**Isoprenylcysteine alpha-carbonyl methylesterase ICME (ICME), Arabidopsis thaliana**

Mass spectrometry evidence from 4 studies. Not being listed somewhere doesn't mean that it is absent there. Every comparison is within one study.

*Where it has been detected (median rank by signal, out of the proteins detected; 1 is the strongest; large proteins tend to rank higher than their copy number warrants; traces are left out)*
* seedling | #3400 of 5400 (2 studies, 3300 to 3500)

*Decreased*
* seeds of Arabidopsis thaliana accession Cvi-0 vs seeds of Arabidopsis thaliana accession Col-0 | Cvi-0 vs Col-0, imbibed seeds, monosomal fraction | 2.6x (n=3)
* whole seedlings of Arabidopsis thaliana Col-0 grown 3 days in the dark | 96 h white light vs 0 h (etiolated) | 13x (n=3)